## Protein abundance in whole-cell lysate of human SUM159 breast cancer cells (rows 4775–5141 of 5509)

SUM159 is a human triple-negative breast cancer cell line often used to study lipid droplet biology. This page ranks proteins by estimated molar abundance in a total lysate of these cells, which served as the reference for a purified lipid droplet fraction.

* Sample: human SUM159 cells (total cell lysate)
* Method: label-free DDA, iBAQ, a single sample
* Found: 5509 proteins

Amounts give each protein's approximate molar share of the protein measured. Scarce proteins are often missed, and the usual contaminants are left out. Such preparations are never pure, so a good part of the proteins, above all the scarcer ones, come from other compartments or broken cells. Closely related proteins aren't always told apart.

| gene | protein | amount (ppm) |
| --- | --- | --- |
| UBP1 | Upstream-binding protein 1 | 2.3 |
| MBLAC2 | Acyl-coenzyme A thioesterase MBLAC2 | 2.3 |
| ADAM10 | Disintegrin and metalloproteinase domain-containing protein 10 | 2.3 |
| TRAFD1 | TRAF-type zinc finger domain-containing protein 1 | 2.3 |
| MELK | Maternal embryonic leucine zipper kinase | 2.3 |
| DSCC1 | Sister chromatid cohesion protein DCC1 | 2.3 |
| RBCK1 | RanBP-type and C3HC4-type zinc finger-containing protein 1 | 2.3 |
| ATF7IP | Activating transcription factor 7-interacting protein 1 | 2.3 |
| DOCK11 | Dedicator of cytokinesis protein 11 | 2.3 |
| TMEM62 | Transmembrane protein 62 | 2.3 |
| HK3 | Hexokinase-3 | 2.3 |
| HEATR5A | HEAT repeat-containing protein 5A | 2.3 |
| GTPBP6 | Putative GTP-binding protein 6 | 2.3 |
| SEC14L2 | SEC14-like protein 2 | 2.3 |
| POM121/POM121C | Nuclear envelope pore membrane protein POM 121 | 2.3 |
| ARAF | Serine/threonine-protein kinase A-Raf | 2.3 |
| IFIT5 | Interferon-induced protein with tetratricopeptide repeats 5 | 2.3 |
| MNDA | Myeloid cell nuclear differentiation antigen | 2.3 |
| HGSNAT | Heparan-alpha-glucosaminide N-acetyltransferase | 2.3 |
| MOCS2 | Molybdopterin synthase catalytic subunit | 2.3 |
| CLK4/CLK1 | Dual specificity protein kinase CLK4 | 2.3 |
| GTF3C1 | General transcription factor 3C polypeptide 1 | 2.2 |
| DNAJC15 | DnaJ homolog subfamily C member 15 | 2.2 |
| UBFD1 | Ubiquitin domain-containing protein UBFD1 | 2.2 |
| TSC2 | Tuberin | 2.2 |
| ZFY/ZFX | Zinc finger Y-chromosomal protein | 2.2 |
| NAB2 | NGFI-A-binding protein 2 | 2.2 |
| DTL | Denticleless protein homolog | 2.2 |
| TXNIP | Thioredoxin-interacting protein | 2.2 |
| PLXND1 | Plexin-D1 | 2.2 |
| MORC3 | MORC family CW-type zinc finger protein 3 | 2.2 |
| HAUS3 | HAUS augmin-like complex subunit 3 | 2.2 |
| MTHFSD | Methenyltetrahydrofolate synthase domain-containing protein | 2.2 |
| HMGCR | 3-hydroxy-3-methylglutaryl-coenzyme A reductase | 2.2 |
| KDM5C | Lysine-specific demethylase 5C | 2.2 |
| SASH3 | SAM and SH3 domain-containing protein 3 | 2.2 |
| MAP3K7 | Mitogen-activated protein kinase kinase kinase 7 | 2.2 |
| RAB4B | Ras-related protein Rab-4B | 2.2 |
| B4GALNT2 | Beta-1,4 N-acetylgalactosaminyltransferase 2 | 2.2 |
| EHMT2 | Histone-lysine N-methyltransferase EHMT2 | 2.2 |
| THADA | tRNA (32-2'-O)-methyltransferase regulator THADA | 2.2 |
| OS9 | Protein OS-9 | 2.2 |
| EDEM3 | ER degradation-enhancing alpha-mannosidase-like protein 3 | 2.2 |
| TIMELESS | Protein timeless homolog | 2.2 |
| BUD13 | BUD13 homolog | 2.2 |
| CCDC18 | Coiled-coil domain-containing protein 18 | 2.2 |
| ZNF687 | Zinc finger protein 687 | 2.2 |
| MOCS3 | Adenylyltransferase and sulfurtransferase MOCS3 | 2.2 |
| ABHD6 | Monoacylglycerol lipase ABHD6 | 2.1 |
| SLC67A1 | Solute carrier family 67 member A1 | 2.1 |
| CEP85 | Centrosomal protein of 85 kDa | 2.1 |
| LIG4 | DNA ligase 4 | 2.1 |
| DIAPH2 | Protein diaphanous homolog 2 | 2.1 |
| DHDDS | Dehydrodolichyl diphosphate synthase complex subunit DHDDS | 2.1 |
| JAK1 | Tyrosine-protein kinase JAK1 | 2.1 |
| CHEK2 | Serine/threonine-protein kinase Chk2 | 2.1 |
| EP400 | E1A-binding protein p400 | 2.1 |
| FASTKD1 | FAST kinase domain-containing protein 1, mitochondrial | 2.1 |
| APOOL | MICOS complex subunit MIC27 | 2.1 |
| PSD3 | PH and SEC7 domain-containing protein 3 | 2.1 |
| TRIP11 | Thyroid receptor-interacting protein 11 | 2.1 |
| NHSL3 | NHS-like protein 3 | 2.1 |
| PDZD8 | PDZ domain-containing protein 8 | 2.1 |
| SH3BP4 | SH3 domain-binding protein 4 | 2.1 |
| WFS1 | Wolframin | 2.1 |
| PRR11 | Proline-rich protein 11 | 2.1 |
| LRRC20 | Leucine-rich repeat-containing protein 20 | 2.1 |
| PLCG2 | 1-phosphatidylinositol 4,5-bisphosphate phosphodiesterase gamma-2 | 2.1 |
| ARHGAP26 | Rho GTPase-activating protein 26 | 2.1 |
| WBP4 | WW domain-binding protein 4 | 2.1 |
| SLC33A1 | Acetyl-coenzyme A transporter 1 | 2.1 |
| FANCD2 | Fanconi anemia group D2 protein | 2.1 |
| MAP4K5 | Mitogen-activated protein kinase kinase kinase kinase 5 | 2 |
| CROT | Peroxisomal carnitine O-octanoyltransferase | 2 |
| OAS3 | 2'-5'-oligoadenylate synthase 3 | 2 |
| SYNJ2 | Synaptojanin-2 | 2 |
| DEF6 | Differentially expressed in FDCP 6 homolog | 2 |
| SCRN2 | Secernin-2 | 2 |
| MTMR12 | Myotubularin-related protein 12 | 2 |
| DOCK8 | Dedicator of cytokinesis protein 8 | 2 |
| BRCA1 | Breast cancer type 1 susceptibility protein | 2 |
| SMG9 | Nonsense-mediated mRNA decay factor SMG9 | 2 |
| GLE1 | mRNA export factor GLE1 | 2 |
| HIRA | Protein HIRA | 2 |
| MORC2 | ATPase MORC2 | 2 |
| BTRC/FBXW11 | F-box/WD repeat-containing protein 1A | 2 |
| ZNF579 | Zinc finger protein 579 | 2 |
| RPRD2 | Regulation of nuclear pre-mRNA domain-containing protein 2 | 2 |
| NFX1 | Transcriptional repressor NF-X1 | 2 |
| NSMAF | Protein FAN | 2 |
| RFTN1 | Raftlin | 2 |
| NUMBL | Numb-like protein | 2 |
| TTC5 | Tetratricopeptide repeat protein 5 | 2 |
| RNASEH2C | Ribonuclease H2 subunit C | 2 |
| CKB | Creatine kinase B-type | 2 |
| NOTCH2 | Neurogenic locus notch homolog protein 2 | 2 |
| CDS2 | Phosphatidate cytidylyltransferase 2 | 2 |
| ARRDC1 | Arrestin domain-containing protein 1 | 2 |
| SIN3B | Paired amphipathic helix protein Sin3b | 2 |
| NIPBL | Nipped-B-like protein | 2 |
| NPEPL1 | Probable aminopeptidase NPEPL1 | 2 |
| TYW1 | S-adenosyl-L-methionine-dependent tRNA 4-demethylwyosine synthase TYW1 | 2 |
| OGFRL1 | Opioid growth factor receptor-like protein 1 | 2 |
| ALDH6A1 | Methylmalonate-semialdehyde/malonate-semialdehyde dehydrogenase [acylating], mitochondrial | 2 |
| TUT7 | Terminal uridylyltransferase 7 | 1.9 |
| APPL2 | DCC-interacting protein 13-beta | 1.9 |
| EPHX4 | Epoxide hydrolase 4 | 1.9 |
| SLC30A9 | Proton-coupled zinc antiporter SLC30A9, mitochondrial | 1.9 |
| FES | Tyrosine-protein kinase Fes/Fps | 1.9 |
| CYTH1 | Cytohesin-1 | 1.9 |
| SMC1B | Structural maintenance of chromosomes protein 1B | 1.9 |
| SLC25A40 | Mitochondrial glutathione transporter SLC25A40 | 1.9 |
| CCNY | Cyclin-Y | 1.9 |
| DGAT1 | Diacylglycerol O-acyltransferase 1 | 1.9 |
| PRPF18 | Pre-mRNA-splicing factor 18 | 1.9 |
| RND3 | Rho-related GTP-binding protein RhoE | 1.9 |
| STRBP | Spermatid perinuclear RNA-binding protein | 1.9 |
| ANKRD13A | Ankyrin repeat domain-containing protein 13A | 1.9 |
| ADAM12 | Disintegrin and metalloproteinase domain-containing protein 12 | 1.9 |
| TAF4 | Transcription initiation factor TFIID subunit 4 | 1.9 |
| MAPK9 | Mitogen-activated protein kinase 9 | 1.9 |
| CYLD | Ubiquitin carboxyl-terminal hydrolase CYLD | 1.9 |
| WDR59 | GATOR2 complex protein WDR59 | 1.9 |
| NIBAN1 | Protein Niban 1 | 1.9 |
| ASPM | Abnormal spindle-like microcephaly-associated protein | 1.9 |
| TLR2 | Toll-like receptor 2 | 1.9 |
| MTERF4 | Transcription termination factor 4, mitochondrial | 1.9 |
| SLC17A5 | Sialin | 1.9 |
| FOXJ3 | Forkhead box protein J3 | 1.9 |
| TRAPPC8 | Trafficking protein particle complex subunit 8 | 1.9 |
| RAB7B | Ras-related protein Rab-7b | 1.9 |
| WDR48 | WD repeat-containing protein 48 | 1.9 |
| CD83 | CD83 antigen | 1.9 |
| MGAT1 | Alpha-1,3-mannosyl-glycoprotein 2-beta-N-acetylglucosaminyltransferase | 1.9 |
| PDE3B | cGMP-inhibited 3',5'-cyclic phosphodiesterase 3B | 1.9 |
| ANKZF1 | tRNA endonuclease ANKZF1 | 1.9 |
| PITPNM1 | Membrane-associated phosphatidylinositol transfer protein 1 | 1.9 |
| MICAL1 | [F-actin]-monooxygenase MICAL1 | 1.9 |
| MFN1 | Mitofusin-1 | 1.9 |
| ANAPC4 | Anaphase-promoting complex subunit 4 | 1.9 |
| ZC3H13 | Zinc finger CCCH domain-containing protein 13 | 1.9 |
| DNAJC1 | DnaJ homolog subfamily C member 1 | 1.9 |
| B3GLCT | Beta-1,3-glucosyltransferase | 1.9 |
| TBC1D22A | TBC1 domain family member 22A | 1.9 |
| BCAR3 | Breast cancer anti-estrogen resistance protein 3 | 1.9 |
| AGPAT1 | 1-acyl-sn-glycerol-3-phosphate acyltransferase alpha | 1.9 |
| IFT27 | Intraflagellar transport protein 27 homolog | 1.9 |
| TUBA8 | Tubulin alpha-8 chain | 1.9 |
| TRIM24 | Transcription intermediary factor 1-alpha | 1.9 |
| DDHD2 | Triacylglycerol hydrolase DDHD2 | 1.9 |
| CEP78 | Centrosomal protein of 78 kDa | 1.9 |
| RASAL3 | RAS protein activator like-3 | 1.9 |
| REPIN1 | DNA-binding protein REPIN1 | 1.8 |
| ATG13 | Autophagy-related protein 13 | 1.8 |
| VPS26C | Vacuolar protein sorting-associated protein 26C | 1.8 |
| SELENON | Selenoprotein N | 1.8 |
| NSD3 | Histone-lysine N-methyltransferase NSD3 | 1.8 |
| SH3TC1 | SH3 domain and tetratricopeptide repeat-containing protein 1 | 1.8 |
| TMUB2 | Transmembrane and ubiquitin-like domain-containing protein 2 | 1.8 |
| CDK17 | Cyclin-dependent kinase 17 | 1.8 |
| USP33 | Ubiquitin carboxyl-terminal hydrolase 33 | 1.8 |
| NCAPG2 | Condensin-2 complex subunit G2 | 1.8 |
| GPR107 | Protein GPR107 | 1.8 |
| RSF1 | Remodeling and spacing factor 1 | 1.8 |
| CPNE2 | Copine-2 | 1.8 |
| PAG1 | Phosphoprotein associated with glycosphingolipid-enriched microdomains 1 | 1.8 |
| ZDHHC17/ZDHHC13 | Palmitoyltransferase ZDHHC17 | 1.8 |
| H6PD | GDH/6PGL endoplasmic bifunctional protein | 1.8 |
| AUH | Methylglutaconyl-CoA hydratase, mitochondrial | 1.8 |
| CASP2 | Caspase-2 | 1.8 |
| HSP90AA5P | Putative heat shock protein HSP 90-alpha A5 | 1.8 |
| ENOSF1 | Mitochondrial enolase superfamily member 1 | 1.8 |
| CALCOCO2 | Calcium-binding and coiled-coil domain-containing protein 2 | 1.8 |
| RAB20 | Ras-related protein Rab-20 | 1.8 |
| PHF3 | PHD finger protein 3 | 1.8 |
| AMFR | E3 ubiquitin-protein ligase AMFR | 1.8 |
| FAM234B | Protein FAM234B | 1.7 |
| RPTOR | Regulatory-associated protein of mTOR | 1.7 |
| WDR81 | WD repeat-containing protein 81 | 1.7 |
| PHF8 | Histone lysine demethylase PHF8 | 1.7 |
| CAMKK2 | Calcium/calmodulin-dependent protein kinase kinase 2 | 1.7 |
| ATP6V0A2 | V-type proton ATPase 116 kDa subunit a 2 | 1.7 |
| PISD | Phosphatidylserine decarboxylase proenzyme, mitochondrial | 1.7 |
| AP4M1 | AP-4 complex subunit mu-1 | 1.7 |
| KRAS | GTPase KRas | 1.7 |
| CDAN1 | Codanin-1 | 1.7 |
| PPP1R21 | Protein phosphatase 1 regulatory subunit 21 | 1.7 |
| MIS18BP1 | Mis18-binding protein 1 | 1.7 |
| CLEC3B | Tetranectin | 1.7 |
| HLA-DRA | HLA class II histocompatibility antigen, DR alpha chain | 1.7 |
| PHLDB1 | Pleckstrin homology-like domain family B member 1 | 1.7 |
| WDR91 | WD repeat-containing protein 91 | 1.7 |
| POLE | DNA polymerase epsilon catalytic subunit A | 1.7 |
| PTAR1 | Protein prenyltransferase alpha subunit repeat-containing protein 1 | 1.7 |
| PTPN9 | Tyrosine-protein phosphatase non-receptor type 9 | 1.7 |
| ETFDH | Electron transfer flavoprotein-ubiquinone oxidoreductase, mitochondrial | 1.7 |
| IMPACT | Protein IMPACT | 1.6 |
| DSP | Desmoplakin | 1.6 |
| KIF15 | Kinesin-like protein KIF15 | 1.6 |
| ZMYM3 | Zinc finger MYM-type protein 3 | 1.6 |
| BACC1 | BPTF-associated chromatin complex component 1 | 1.6 |
| RHBDF2 | Inactive rhomboid protein 2 | 1.6 |
| SUV39H1 | Histone-lysine N-methyltransferase SUV39H1 | 1.6 |
| MICAL3 | [F-actin]-monooxygenase MICAL3 | 1.6 |
| ZNF223 |  | 1.6 |
| SAMD1 | Sterile alpha motif domain-containing protein 1 | 1.6 |
| MEFV | Pyrin | 1.6 |
| CDK12 | Cyclin-dependent kinase 12 | 1.6 |
| STX11 | Syntaxin-11 | 1.6 |
| KANSL2 | KAT8 regulatory NSL complex subunit 2 | 1.6 |
| PARG | Poly(ADP-ribose) glycohydrolase | 1.6 |
| RICTOR | Rapamycin-insensitive companion of mTOR | 1.6 |
| NPRL3 | GATOR1 complex protein NPRL3 | 1.6 |
| MCL1 | Induced myeloid leukemia cell differentiation protein Mcl-1 | 1.6 |
| SETD2 | Histone-lysine N-methyltransferase SETD2 | 1.6 |
| LIPA | Lysosomal acid lipase/cholesteryl ester hydrolase | 1.6 |
| ARID4B | AT-rich interactive domain-containing protein 4B | 1.6 |
| ARL15 | ADP-ribosylation factor-like protein 15 | 1.6 |
| GGACT | Gamma-glutamylaminecyclotransferase | 1.5 |
| NAGLU | Alpha-N-acetylglucosaminidase | 1.5 |
| TACC2 | Transforming acidic coiled-coil-containing protein 2 | 1.5 |
| ACAD10 | Acyl-CoA dehydrogenase family member 10 | 1.5 |
| PMS1 | PMS1 protein homolog 1 | 1.5 |
| OCRL | Inositol polyphosphate 5-phosphatase OCRL | 1.5 |
| SRBD1 | S1 RNA-binding domain-containing protein 1 | 1.5 |
| QSER1 | Glutamine and serine-rich protein 1 | 1.5 |
| KAT2A | Histone acetyltransferase KAT2A | 1.5 |
| PPIP5K2 | Inositol hexakisphosphate and diphosphoinositol-pentakisphosphate kinase 2 | 1.5 |
| VPS8 | Vacuolar protein sorting-associated protein 8 homolog | 1.5 |
| GLT8D1 | Glycosyltransferase 8 domain-containing protein 1 | 1.5 |
| CDK19/CDK8 | Cyclin-dependent kinase 19 | 1.5 |
| TGOLN2 | Trans-Golgi network integral membrane protein 2 | 1.5 |
| PFKFB3 | 6-phosphofructo-2-kinase/fructose-2,6-bisphosphatase 3 | 1.5 |
| FASTKD3 | FAST kinase domain-containing protein 3, mitochondrial | 1.5 |
| NFKBIE | NF-kappa-B inhibitor epsilon | 1.5 |
| PTPRJ | Receptor-type tyrosine-protein phosphatase eta | 1.5 |
| GLCE | D-glucuronyl C5-epimerase | 1.5 |
| CRABP2 | Cellular retinoic acid-binding protein 2 | 1.5 |
| PREX1 | Phosphatidylinositol 3,4,5-trisphosphate-dependent Rac exchanger 1 protein | 1.5 |
| CCDC88A | Girdin | 1.5 |
| NDUFAF7 | Protein arginine methyltransferase NDUFAF7, mitochondrial | 1.5 |
| SLC12A9 | Solute carrier family 12 member 9 | 1.5 |
| PRKCB | Protein kinase C beta type | 1.5 |
| RUNX3 | Runt-related transcription factor 3 | 1.5 |
| CDCA2 | Cell division cycle-associated protein 2 | 1.4 |
| ANKRD30B | Ankyrin repeat domain-containing protein 30B | 1.4 |
| MMAA | Methylmalonic aciduria type A protein, mitochondrial | 1.4 |
| FCHO1 | F-BAR domain only protein 1 | 1.4 |
| SMAD4 | Mothers against decapentaplegic homolog 4 | 1.4 |
| CTPS2 | CTP synthase 2 | 1.4 |
| DHTKD1 | 2-oxoadipate dehydrogenase complex component E1 | 1.4 |
| APOL1 | Apolipoprotein L1 | 1.4 |
| PHF14 | PHD finger protein 14 | 1.4 |
| TRIM21 | E3 ubiquitin-protein ligase TRIM21 | 1.4 |
| SCAF8 | SR-related and CTD-associated factor 8 | 1.4 |
| TTC13 | Tetratricopeptide repeat protein 13 | 1.4 |
| STARD13 | StAR-related lipid transfer protein 13 | 1.4 |
| PPP3CC | Serine/threonine-protein phosphatase 2B catalytic subunit gamma isoform | 1.4 |
| SLC39A6 | Zinc transporter ZIP6 | 1.4 |
| TTC19 | Tetratricopeptide repeat protein 19, mitochondrial | 1.4 |
| NEMP1 | Nuclear envelope integral membrane protein 1 | 1.4 |
| HMCN1 | Hemicentin-1 | 1.4 |
| PXMP4 | Peroxisomal membrane protein 4 | 1.4 |
| CD70 | CD70 antigen | 1.4 |
| MED28 | Mediator of RNA polymerase II transcription subunit 28 | 1.4 |
| PHKA1 | Phosphorylase b kinase regulatory subunit alpha, skeletal muscle isoform | 1.4 |
| BTK | Tyrosine-protein kinase BTK | 1.4 |
| TRMU | Mitochondrial tRNA-specific 2-thiouridylase 1 | 1.4 |
| RNASEH1 | Ribonuclease H1 | 1.4 |
| USP34 | Ubiquitin carboxyl-terminal hydrolase 34 | 1.4 |
| ELL | RNA polymerase II elongation factor ELL | 1.4 |
| ASAP3 | Arf-GAP with SH3 domain, ANK repeat and PH domain-containing protein 3 | 1.4 |
| ARSB | Arylsulfatase B | 1.4 |
| GGPS1 | Geranylgeranyl pyrophosphate synthase | 1.4 |
| TMEM63B | Mechanosensitive cation channel TMEM63B | 1.4 |
| TAF7 | Transcription initiation factor TFIID subunit 7 | 1.4 |
| TTYH3 | Protein tweety homolog 3 | 1.4 |
| USP16 | Ubiquitin carboxyl-terminal hydrolase 16 | 1.4 |
| TNS2 | Tensin-2 | 1.4 |
| MAST2 | Microtubule-associated serine/threonine-protein kinase 2 | 1.4 |
| YEATS4 | YEATS domain-containing protein 4 | 1.4 |
| SMG5 | Nonsense-mediated mRNA decay factor SMG5 | 1.4 |
| FAM83H | Protein FAM83H | 1.4 |
| ATP11C | Phospholipid-transporting ATPase IG | 1.4 |
| SLC25A44 | Solute carrier family 25 member 44 | 1.4 |
| KLC4 | Kinesin light chain 4 | 1.4 |
| KIF13B | Kinesin-like protein KIF13B | 1.4 |
| CPEB4/CPEB2/CPEB3 | Cytoplasmic polyadenylation element-binding protein 4 | 1.4 |
| EVI5 | Ecotropic viral integration site 5 protein homolog | 1.3 |
| TMLHE | Trimethyllysine dioxygenase, mitochondrial | 1.3 |
| FLNC | Filamin-C | 1.3 |
| STK32C | Serine/threonine-protein kinase 32C | 1.3 |
| ALG11 | GDP-Man:Man(3)GlcNAc(2)-PP-Dol alpha-1,2-mannosyltransferase | 1.3 |
| BAZ2A | Bromodomain adjacent to zinc finger domain protein 2A | 1.3 |
| CRYL1 | Lambda-crystallin homolog | 1.3 |
| NSD2 | Histone-lysine N-methyltransferase NSD2 | 1.3 |
| PPIL2 | RING-type E3 ubiquitin-protein ligase PPIL2 | 1.3 |
| SLC11A2 | Natural resistance-associated macrophage protein 2 | 1.3 |
| ATG16L1 | Autophagy-related protein 16-1 | 1.3 |
| BRAP | BRCA1-associated protein | 1.3 |
| USP42 | Ubiquitin carboxyl-terminal hydrolase 42 | 1.3 |
| KIF14 | Kinesin-like protein KIF14 | 1.3 |
| SIAE | Sialate O-acetylesterase | 1.3 |
| DNAJB2 | DnaJ homolog subfamily B member 2 | 1.3 |
| OPLAH | 5-oxoprolinase | 1.3 |
| GPATCH8 | G patch domain-containing protein 8 | 1.3 |
| C6orf47 | Uncharacterized protein C6orf47 | 1.3 |
| N4BP1 | NEDD4-binding protein 1 | 1.3 |
| ERCC1 | DNA excision repair protein ERCC-1 | 1.3 |
| VPS37C | Vacuolar protein sorting-associated protein 37C | 1.3 |
| SAMD9 | Sterile alpha motif domain-containing protein 9 | 1.3 |
| BRD1 | Bromodomain-containing protein 1 | 1.3 |
| REL | Proto-oncogene c-Rel | 1.3 |
| SMC5 | Structural maintenance of chromosomes protein 5 | 1.3 |
| HERC2 | E3 ubiquitin-protein ligase HERC2 | 1.3 |
| NBAS | NBAS subunit of NRZ tethering complex | 1.3 |
| FAM76A | Protein FAM76A | 1.3 |
| WIPI2 | WD repeat domain phosphoinositide-interacting protein 2 | 1.3 |
| TRIM2 | Tripartite motif-containing protein 2 | 1.3 |
| LARP1B | La-related protein 1B | 1.3 |
| DLG5 | Disks large homolog 5 | 1.2 |
| PSD4 | PH and SEC7 domain-containing protein 4 | 1.2 |
| PHRF1 | PHD and RING finger domain-containing protein 1 | 1.2 |
| MASTL | Serine/threonine-protein kinase greatwall | 1.2 |
| KANK1 | KN motif and ankyrin repeat domain-containing protein 1 | 1.2 |
| STAT5B | Signal transducer and activator of transcription 5B | 1.2 |
| NEB | Nebulin | 1.2 |
| TRPM2 | Transient receptor potential cation channel subfamily M member 2 | 1.2 |
| CPNE8 | Copine-8 | 1.2 |
| SNAPC1 | snRNA-activating protein complex subunit 1 | 1.2 |
| TBC1D10B | TBC1 domain family member 10B | 1.2 |
| HLCS | Biotin--protein ligase | 1.2 |
| CHD3 | Chromodomain-helicase-DNA-binding protein 3 | 1.2 |
| MTHFR | Methylenetetrahydrofolate reductase (NADPH) | 1.2 |
| KIAA0930 | Uncharacterized protein KIAA0930 | 1.2 |
| RSAD2 | S-adenosylmethionine-dependent nucleotide dehydratase RSAD2 | 1.2 |
| ATM | Serine-protein kinase ATM | 1.2 |
| HAVCR2 | Hepatitis A virus cellular receptor 2 | 1.2 |
| LPL | Lipoprotein lipase | 1.2 |
| FHIP2B | FHF complex subunit HOOK-interacting protein 2B | 1.2 |
| FEM1B | Protein fem-1 homolog B | 1.2 |
| AGAP2 | Arf-GAP with GTPase, ANK repeat and PH domain-containing protein 2 | 1.2 |
| PLAUR | Urokinase plasminogen activator surface receptor | 1.2 |
| FBXO3 | F-box only protein 3 | 1.2 |
| ELL2 | RNA polymerase II elongation factor ELL2 | 1.2 |
| RGP1 | RAB6A-GEF complex partner protein 2 | 1.2 |
| DHX32 | Putative pre-mRNA-splicing factor ATP-dependent RNA helicase DHX32 | 1.2 |
| IRAK3 | Interleukin-1 receptor-associated kinase 3 | 1.2 |
| IRF5 | Interferon regulatory factor 5 | 1.2 |
| RNF214 | RING finger protein 214 | 1.2 |
| LRRC8D | Volume-regulated anion channel subunit LRRC8D | 1.2 |
| ABLIM2 | Actin-binding LIM protein 2 | 1.2 |
| KANSL1L | KAT8 regulatory NSL complex subunit 1-like protein | 1.2 |
| CTBS | Di-N-acetylchitobiase | 1.2 |
| LACC1 | Purine nucleoside phosphorylase LACC1 | 1.2 |
| RANBP10 | Ran-binding protein 10 | 1.2 |
| ABRAXAS1 | BRCA1-A complex subunit Abraxas 1 | 1.2 |
| BORCS5 | BLOC-1-related complex subunit 5 | 1.2 |
| PDCD2 | Programmed cell death protein 2 | 1.2 |
| SKIC2 | Superkiller complex protein 2 | 1.2 |
| DENND4B | DENN domain-containing protein 4B | 1.1 |
| NOMO3/NOMO2 | BOS complex subunit NOMO3 | 1.1 |
| SLC30A5 | Proton-coupled zinc antiporter SLC30A5 | 1.1 |
| ITFG1 | T-cell immunomodulatory protein | 1.1 |
| PPM1H | Protein phosphatase 1H | 1.1 |
| POGK | Pogo transposable element with KRAB domain | 1.1 |
| AVL9 | Late secretory pathway protein AVL9 homolog | 1.1 |